# CELE_K11H12.8 (Growth hormone-inducible transmembrane protein) in Caenorhabditis elegans

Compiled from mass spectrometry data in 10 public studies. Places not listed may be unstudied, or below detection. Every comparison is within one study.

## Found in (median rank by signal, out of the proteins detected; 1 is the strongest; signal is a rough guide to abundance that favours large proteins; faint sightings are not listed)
whole organism	rank 1100 of 4200 (2 studies, 1000 to 1200)
whole body	rank 1800 of 5100 (4 studies, 1200 to 2500)
whole animal	rank 2200 of 5500 (2 studies, 1500 to 2900)
gonad	rank 1700 of 2500 (1 study)
young adult	rank 3300 of 5400 (1 study)

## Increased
whole adult C. elegans worms | daf-2(e1370) vs wild type, both at day 15 of adulthood | 2.2× (n=4)
whole adult Caenorhabditis elegans worms fed E. coli HT115 | adult day 12 vs adult day 2, both control RNAi | 2.5× (n=5)
1-day-old adult Caenorhabditis elegans wild-type worms | cisplatin (300 ug/ml, 6 h) vs untreated | 1.3× (n=4)

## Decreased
whole adult C. elegans worms | day 5 vs day 1 of adulthood, wild type | 2.1× (n=4)
whole adult C. elegans worms | day 15 vs day 1 of adulthood, wild type | 2.1× (n=4)

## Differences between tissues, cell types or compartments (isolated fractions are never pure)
Caenorhabditis elegans | gonad vs intestine, tissue pooled from five worms | 4.3× higher (n=4)